## Oryza sativa GDH1, Glutamate dehydrogenase 1, mitochondrial [Q852M0]

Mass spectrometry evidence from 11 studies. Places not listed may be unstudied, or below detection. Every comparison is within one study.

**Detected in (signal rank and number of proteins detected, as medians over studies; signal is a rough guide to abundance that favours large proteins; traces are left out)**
- cultured cells: #130 of 1900 (1 study)
- leaf (Oryza sativa with Magnaporthe oryzae): #190 of 2300 (1 study)
- leaf: #410 of 6200 (7 studies, 200 to 1900)
- shoot (Oryza sativa with Rhizoctonia solani): #370 of 4300 (1 study)
- shoot: #380 of 4300 (1 study)
- seedling: #420 of 4200 (1 study)
- anther: #1200 of 2000 (1 study)
- seed: #2300 of 6000 (1 study)

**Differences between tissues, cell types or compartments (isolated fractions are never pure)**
- seed vs leaf — Oryza sativa — 11× lower (n=3)